Gossypium hirsutum LOC107954629 Succinate--CoA ligase [ADP-forming] subunit beta, mitochondrial

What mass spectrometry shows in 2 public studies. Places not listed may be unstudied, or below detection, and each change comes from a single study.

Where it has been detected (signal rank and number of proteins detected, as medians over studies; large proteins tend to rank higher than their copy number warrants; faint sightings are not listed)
* anther — #340 of 3100 (1 study)
* pollen — #230 of 810 (1 study)
* mature pollen — #690 of 4400 (1 study)
* pollen, tetrad stage — #830 of 4400 (1 study)
* pollen, uninucleate microspore stage — #960 of 4400 (1 study)
* pollen, binucleate microspore stage — #1000 of 4500 (1 study)
* leaf — #2000 of 3000 (1 study)